== Mus musculus B4galt3 Beta-1,4-galactosyltransferase 3 ==

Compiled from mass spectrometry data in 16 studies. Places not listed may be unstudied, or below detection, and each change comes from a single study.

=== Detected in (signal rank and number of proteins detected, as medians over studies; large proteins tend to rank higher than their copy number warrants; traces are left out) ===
proximal colon  #1400 of 5900 (1 study)
distal colon  #1500 of 6000 (1 study)
ileum  #1900 of 6100 (1 study)
pancreatic cancer cells  #3600 of 7100 (1 study)
pancreatic islets  #4200 of 8400 (3 studies, 4100 to 5000)
kidney  #4200 of 6800 (1 study)
MIN6 cells  #5000 of 8300 (1 study)
Hepa 1-6 cells  #5100 of 7800 (1 study)
hippocampal neurons  #5300 of 8000 (1 study)
primary neurons  #6200 of 9200 (1 study)

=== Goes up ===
Myc knockout vs control — splenic follicular B cells from mice, sorted and activated in culture with anti-IgM and IL-4 for 24 h — 2.8x (n=3)
CD3/CD28 activation for 24 h vs non-stimulated, empty vector — primary CD4+ T cells from mice transduced with an empty vector — 1.9x (n=4)
CD3/CD28 activation for 48 h vs non-stimulated, empty vector — primary CD4+ T cells from mice transduced with an empty vector — 2.1x (n=4)

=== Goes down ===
TLR9 ligand added vs none, in wild-type B cells stimulated with anti-IgM and anti-CD40 — splenic CD23+ B cells from mice, purified and stimulated in vitro — 1.3x (n=4)
TLR9 ligand added vs none, in Rock1 knockout B cells stimulated with anti-IgM and anti-CD40 — splenic CD23+ B cells from mice, purified and stimulated in vitro — 1.3x (n=4)
day 3 vs day 0 of reprogramming, CYLD-deficient — mouse embryonic fibroblasts and early iPSC colonies during reprogramming with Yamanaka factors — 1.5x (n=3)
BB94 vs DMSO — conditioned medium of cultured pancreatic cancer cells derived from KPCP mouse tumors — 1.8x (n=3)

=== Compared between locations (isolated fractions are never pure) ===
MoVes vs small EVs — extracellular vesicles from mouse 4T1 breast cancer cells — 5x higher (n=3)
MoVes vs large EVs — extracellular vesicles from mouse 4T1 breast cancer cells — 7.8x higher (n=3)